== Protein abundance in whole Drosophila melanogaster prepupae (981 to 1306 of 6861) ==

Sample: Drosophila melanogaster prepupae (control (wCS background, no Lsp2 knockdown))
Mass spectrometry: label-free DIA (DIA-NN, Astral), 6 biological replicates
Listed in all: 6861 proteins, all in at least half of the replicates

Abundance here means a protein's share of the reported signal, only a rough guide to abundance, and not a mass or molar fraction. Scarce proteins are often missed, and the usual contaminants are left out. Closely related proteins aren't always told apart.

Gene name	Protein name	Share (ppm)
Obp56d	General odorant-binding protein 56d	120
Snx1	FI18122p1	120
Ptp99A	protein-tyrosine-phosphatase	120
Adi1	Acireductone dioxygenase	120
HUWE1	HECT-type E3 ubiquitin transferase	120
UQCR-11	Cytochrome b-c1 complex subunit 6	120
Dci	Dodecenoyl-CoA delta-isomerase	120
Elp4	Elongator complex protein 4	120
Elp3	Elongator complex protein 3	120
Dmel\CG5399	GH25158p	120
ND-B14.7	NADH dehydrogenase [ubiquinone] 1 alpha subcomplex subunit 11	120
Dme_CG7627	FI20146p1	120
Dmel\CG11961	FXNA-like protease	120
obst-A	LD43683p	120
Rab10	Ras-related protein Rab-10	120
Gat	Transporter	120
Kap-alpha3	Importin subunit alpha	120
cg2736	GH15894p	120
Plekhm1	Pleckstrin homology and RUN domain containing M1	120
Cyp12a4	Probable cytochrome P450 12a4, mitochondrial	120
Rfk	Putative riboflavin kinase	120
Vps4	vesicle-fusing ATPase	120
Tep1	TEP1 protein	120
alpha-PheRS	Phenylalanine--tRNA ligase alpha subunit	120
dMEMO	Protein MEMO1	120
Rbp1-like	Rbp1-like, isoform B	120
mgr	Prefoldin subunit 3	120
Dmel\CG7766	Phosphorylase b kinase regulatory subunit	120
key	Kenny, isoform B	120
Dmel\CG6180	GH25425p	120
PH4alphaMP	procollagen-proline 4-dioxygenase	120
Snrk	Uncharacterized protein, isoform A	120
Rab6	Ras-related protein Rab6	110
LManI	Alpha-mannosidase	110
Dmel\CG4563	RE01528p	110
rngo	AT13091p	110
HisRS	histidine--tRNA ligase	110
Dmel\CG34301	GEO11065p1	110
Bet3	Trafficking protein particle complex subunit	110
mbl	Muscleblind, isoform H	110
sqh	Myosin regulatory light chain sqh	110
ND-MWFE	NADH dehydrogenase [ubiquinone] 1 alpha subcomplex subunit 1	110
Uro	Uricase	110
Agl	Glycogen debranching enzyme	110
Dmel\CG8067	Arginine-hydroxylase NDUFAF5, mitochondrial	110
Ptpa	Serine/threonine-protein phosphatase 2A activator	110
Jheh2	Epoxide hydrolase	110
EG:140G11.5	Thioredoxin domain-containing protein 17	110
wls	Protein wntless	110
Non2	LD45195p	110
Mo25	Protein Mo25	110
SpdS	Spermidine synthase, isoform A	110
EG:125H10.1	SD17974p	110
Tsp42Ed	Tetraspanin	110
CtBP	C-terminal-binding protein	110
syd	Sunday driver, isoform E	110
Dlic	Dynein light intermediate chain	110
frm	Farmer, isoform H	110
Lsd-2	Lipid storage droplet-2, isoform E	110
Uch-L5	Ubiquitin carboxyl-terminal hydrolase	110
Hrb98DE	Heterogeneous nuclear ribonucleoprotein A1	110
Arp1	Actin-related protein 1	110
ND-B14	NADH dehydrogenase [ubiquinone] 1 alpha subcomplex subunit 6	110
Rab7	Ras-related protein Rab7	110
Nipsnap	Protein NipSnap	110
Sams	S-adenosylmethionine synthase	110
Ank	Ankyrin, isoform B	110
LysRS	Lysine--tRNA ligase	110
ogre	Innexin inx1	110
Pcp	Pupal cuticle protein	110
bur	GMP synthase (glutamine-hydrolyzing)	110
Dmel\CG14258	Uncharacterized protein	110
CSN7	COP9 signalosome complex subunit 7	110
Kyat	kynurenine--oxoglutarate transaminase	110
Pp1-13C	Serine/threonine-protein phosphatase alpha-3 isoform	110
Galphao	G protein alpha o subunit	110
Hsp26	Heat shock protein 26	110
Ae2	Anion exchange protein	110
Ccp84Ad	Ccp84Ad	110
Dmel\CG32241	Uncharacterized protein	110
Cyp6g1	Cytochrome P450 6g1	110
colt	Congested-like trachea protein	110
Mekk1	Mekk1, isoform B	110
RPA1	Replication protein A 70 kDa DNA-binding subunit	110
CG10977	Uncharacterized protein, isoform F	110
Rpn13	Proteasomal ubiquitin receptor ADRM1 homolog	100
Sph242	Phenoloxidase-activating factor 2	100
Dmel\CG4830	Luciferin 4-monooxygenase	100
CG7860	Probable isoaspartyl peptidase/L-asparaginase CG7860	100
par-1	non-specific serine/threonine protein kinase	100
nrv2	Sodium/potassium-transporting ATPase subunit beta-2	100
Fas3	FI17828p1	100
CG5477	Uncharacterized protein, isoform B	100
r-l	Uridine 5'-monophosphate synthase	100
Dmel\CG42798	Uncharacterized protein, isoform A	100
beta'COP	Coatomer subunit beta'	100
lqf	Liquid facets, isoform F	100
Jheh1	Epoxide hydrolase	100
CG6073	Protein HGH1 homolog	100
DNaseII	Deoxyribonuclease II	100
zip	Zipper, isoform F	100
Septin2	Septin-2	100
rin	AT27578p	100
Nph	GEO09167p1	100
Fatp3	Long-chain-fatty-acid--CoA ligase	100
Mecr	Enoyl-[acyl-carrier-protein] reductase, mitochondrial	100
Sms	RE15265p	100
Pgant7	N-acetylgalactosaminyltransferase 7	100
His2A	Histone H2A	100
Dmel\CG11854	Protein takeout	100
papi	Tudor and KH domain-containing protein homolog	100
Adsl	Adenylosuccinate lyase	100
mtSSB	Single-stranded DNA-binding protein, mitochondrial	100
Dmel\CG31087	Uncharacterized protein, isoform A	100
EndoGI	Endonuclease G inhibitor, isoform A	100
otk	Tyrosine-protein kinase-like otk	100
pnut	Protein peanut	100
bsf	Bicoid stability factor	100
Arl8	ADP-ribosylation factor-like protein 8	100
Dmel\CG4752	FI03324p	100
uex	Unextended protein	100
Snx3	Sorting nexin-3	100
Dmel\CG8547	Uncharacterized protein, isoform C	100
MCTS1	Malignant T-cell-amplified sequence 1 homolog	100
GstE11	Glutathione S transferase E11, isoform A	100
Vps13	Intermembrane lipid transfer protein Vps13	100
twf	Twinfilin	100
ND-19	NADH dehydrogenase [ubiquinone] 1 alpha subcomplex subunit 8	100
RpL37-1	Large ribosomal subunit protein eL37A	100
Dmel\CG1371	Nodal modulator 3	100
Lnpk	Endoplasmic reticulum junction formation protein lunapark	100
Gip	Putative hydroxypyruvate isomerase	99
Cdc42	Cdc42 homolog	99
Cht10	Probable chitinase 10	99
bgm	Very long-chain-fatty-acid--CoA ligase bubblegum	99
Caf1-55	Chromatin assembly factor 1 p55 subunit	99
Vha13	V-type proton ATPase subunit G	99
Art1	Arginine methyltransferase 1	99
Dmel\CG14411	FI17948p1	99
Arc1	Activity-regulated cytoskeleton associated protein 1	99
SH3PX1	Sorting nexin	99
PGRP-SD	Peptidoglycan-recognition protein SD	99
Ns3	Large subunit GTPase 1 homolog	99
eIF3e	Eukaryotic translation initiation factor 3 subunit E	98
Txl	AT08565p	98
Apoltp	Apolipoprotein lipid transfer particle	98
RpL23	Large ribosomal subunit protein uL14	98
Dmel\CG17544	Acyl-coenzyme A oxidase	98
CG31063	Uridine diphosphate glucose pyrophosphatase NUDT14	98
Dmel\CG17597	propanoyl-CoA C-acyltransferase	98
eIF3i	Eukaryotic translation initiation factor 3 subunit I	98
LeuRS	leucine--tRNA ligase	98
Sap-r	BcDNA.GH08312	98
beta-PheRS	Phenylalanine--tRNA ligase beta subunit	98
Jabba	Jabba, isoform E	98
Nmdmc	Bifunctional methylenetetrahydrofolate dehydrogenase/cyclohydrolase, mitochondrial	98
CG13364	Translation machinery-associated protein 7 homolog	97
CK02656	Uncharacterized protein, isoform B	97
mub	Mushroom-body expressed, isoform G	97
Achl	Achilles, isoform A	97
Ykt6	LD34211p	97
Idgf3	Chitinase-like protein Idgf3	97
chic	Profilin	97
Sdb	Titin	97
Dmel\CG3663	Isochorismatase domain-containing protein 1	97
cnn	Centrosomin	97
abs	ATP-dependent RNA helicase abstrakt	97
Slh	Protein sly1 homolog	96
Pfdn2	Probable prefoldin subunit 2	96
Top2	DNA topoisomerase 2	96
grsm	Granny smith, isoform F	96
AsnRS-m	asparagine--tRNA ligase	96
AnxB11	Annexin B11	96
Spase22-23	Signal peptidase complex subunit 3	96
CG11334	Methylthioribose-1-phosphate isomerase	96
Taf2	Transcription initiation factor TFIID subunit 2	95
Sec63	RE14391p	95
Ndg	Nidogen	95
pont	RuvB-like helicase 1	95
DCTN1-p150	Dynactin subunit 1	95
didum	Dilute class unconventional myosin, isoform A	95
Dmel\CG5254	Mitochondrial 2-oxodicarboxylate carrier	94
Marc	FI02892p	94
Acat2	acetyl-CoA C-acetyltransferase	94
mys	Integrin beta-PS	94
Glo1	lactoylglutathione lyase	94
Ublcp1	Ubiquitin-like domain-containing CTD phosphatase 1	94
clu	Protein clueless	94
Ccdc56	Cytochrome c oxidase assembly factor 3, mitochondrial	94
Roe1	GrpE protein homolog, mitochondrial	93
Dmel\CG5376	Uncharacterized protein	93
cpa	F-actin-capping protein subunit alpha	93
betaCOP	Coatomer subunit beta	93
Ho	Heme oxygenase	93
sturkopf	Lipid droplet-associated hydrolase	93
obst-B	BcDNA.GH02976	93
Nup205	Nuclear pore complex protein Nup205	93
Ufd4	E3 ubiquitin-protein ligase Ufd4	93
EG:22E5.5	SD06560p	92
AIMP1	AaRS-interacting multifunctional protein 1	92
Set	Protein SET	92
jar	Myosin heavy chain 95F	92
etaTry	Trypsin eta	92
Pgm2a	Phosphoglucomutase 2a	92
GlnRS	Probable glutamine--tRNA ligase	92
wol	Dolichyl-phosphate beta-glucosyltransferase	92
Tbc1d8-9	GH16847p	91
Spn42Da	Serpin 4	91
Pop2	CCR4-NOT transcription complex subunit 7	91
CG3107	Presequence protease, mitochondrial	91
TM9SF4	Transmembrane 9 superfamily member	91
pyd3	Beta-alanine synthase	91
arg	Arginase	91
mts	Serine/threonine-protein phosphatase PP2A	90
rod	Rough deal	90
lectin-22C	Lectin-22C	90
nrv3	Nervana 3, isoform E	90
Dmel\CG7420	LD20087p	90
NUCB1	Nucleobindin 1	90
ND-18	NADH dehydrogenase [ubiquinone] iron-sulfur protein 4, mitochondrial	90
SrpRbeta	Signal recognition particle receptor subunit beta	90
Ge-1	Enhancer of mRNA-decapping protein 4 homolog	90
Dic1	BcDNA.GH02431	90
Ak1	Adenylate kinase 1	90
Droj2	DnaJ-like-2, isoform A	90
Ras64B	Ras-like protein 2	89
GC1	Glutamate carrier 1, isoform A	89
Dmel\CG1105	LD44267p	89
CG16760	Purine nucleoside phosphorylase	89
und	Methionine aminopeptidase 2	89
Letm1	Mitochondrial proton/calcium exchanger protein	89
Ugt49B1	UDP-glucuronosyltransferase	89
ben	Ubiquitin-conjugating enzyme E2 N	89
l(1)G0289	LD40707p	89
Cap-D3	Condensin-2 complex subunit	89
Srp68	Signal recognition particle subunit SRP68	89
jbug	Jitterbug, isoform N	89
nw	Narrow, isoform E	89
Rrp4	Rrp4, isoform A	88
CIAPIN1	Anamorsin homolog	88
lap	Like-AP180, isoform J	88
Dmel\CG5989	Uncharacterized protein, isoform C	88
Dmel\CG4598	Enoyl-CoA delta isomerase 1, mitochondrial	88
Dmel\CG2004	LD10016p	88
Dmel\CG5149	MTOR-associated protein MEAK7	88
AP-1gamma	AP-1 complex subunit gamma	88
Cubn2	Cubulin 2	88
Not1	Not1, isoform C	88
Ote	Otefin	88
RFeSP	Cytochrome b-c1 complex subunit Rieske, mitochondrial	87
Vps2	Charged multivesicular body protein 2a	87
Nadk2	NAD kinase 2, mitochondrial	87
Ssadh	Succinate-semialdehyde dehydrogenase	87
pdgy	Luciferin 4-monooxygenase	87
Arpc5	Actin-related protein 2/3 complex subunit 5	87
Cdk12	Cyclin-dependent kinase 12	87
Rdh1	NADP-retinol dehydrogenase	86
Anp32a	Acidic leucine-rich nuclear phosphoprotein 32 family member A	86
CysRS	Cysteine--tRNA ligase, cytoplasmic	86
Srlp	LP03547p	86
Dmel\CG9498	FI04444p	86
Mccc1	Methylcrotonoyl-CoA carboxylase 1, isoform B	86
baf	Barrier-to-autointegration factor	86
Usp5	Ubiquitin carboxyl-terminal hydrolase	86
Mhcl	Myosin heavy chain-like, isoform B	86
Dmel\CG10098	LD30995p	86
lincRNA.S5087	Uncharacterized protein, isoform A	86
yuri	Yuri gagarin, isoform B	86
VhaAC45	V-type proton ATPase subunit S1	86
ND-20	Probable NADH dehydrogenase [ubiquinone] iron-sulfur protein 7, mitochondrial	85
Dmel\CG1637	Purple acid phosphatase	85
l(1)G0196	Inositol hexakisphosphate and diphosphoinositol-pentakisphosphate kinase	85
GstE9	Glutathione S transferase E9	85
PhLP2	Phosducin-like protein 2	85
Cand1	Cullin-associated NEDD8-dissociated protein 1	85
Dmel\CG1902	SD04017p	85
Dmel\CG17593	PAT complex subunit CCDC47	85
CT24026	Alpha-galactosidase	85
BEST:LD29996	GH21273p	85
CG3760	Protein CDV3 homolog	85
rept	RuvB-like helicase 2	85
hui	CG10200	85
Capr	Caprin homolog	84
CRAT	Carnitine O-Acetyl-Transferase, isoform E	84
CG18473	Phosphotriesterase-related protein	84
GstD2	Glutathione S-transferase D2	84
BG:DS00797.2	glucose-6-phosphate 1-epimerase	84
pic	DNA damage-binding protein 1	84
Dmel\CG10550	Uncharacterized protein, isoform B	84
Dmel\CG5001	Uncharacterized protein, isoform C	84
Dmel\CG5126	LD42035p	84
Chchd3	Coiled-coil-helix-coiled-coil-helix domain containing 3	84
Aprt	Adenine phosphoribosyltransferase	84
ppl	Glycine cleavage system H protein, mitochondrial	84
Dmel\CG17032	RE41485p	84
Dmel\CG4860	Short-chain specific acyl-CoA dehydrogenase, mitochondrial	84
trsn	Translin	83
BcDNA:RE18604	Uncharacterized protein, isoform O	83
Nep2	Neprilysin-2	83
CG3430	Mini-chromosome maintenance complex-binding protein	83
TSG101	Tumor suppressor protein 101	83
Pax	Transforming growth factor beta-1-induced transcript 1 protein	83
l(2)gd1	Coiled-coil and C2 domain-containing protein 1-like	83
Ppn	Papilin	83
glo	AT27789p	83
BG:DS03323.1	Protein strawberry notch homolog 1	83
Pka-R2	cAMP-dependent protein kinase type II regulatory subunit	83
La	La protein homolog	83
Paip1	Uncharacterized protein, isoform E	82
atl	Atlastin	82
Pak3	non-specific serine/threonine protein kinase	82
anon-WO0118547.268	LD19311p	82
DCTN2-p50	Dynactin subunit 2	82
Agxt	Alanine--glyoxylate aminotransferase	82
Pex19	Peroxin-19	82
wdb	Widerborst, isoform H	82
Nup44A	Nucleoporin seh1	82
Grasp65	Grasp65	82
CG7483	Eukaryotic initiation factor 4A-III	82
128up	Guanylate binding protein 128up	82
CAH1	Carbonic anhydrase	81
Bem46	Bem46	81
Hsdl2	Hydroxysteroid dehydrogenase-like protein 2	81
Pmm2	Phosphomannomutase	81
Rac1	Ras-related protein Rac1	81
Snap24	Synaptosomal-associated protein	81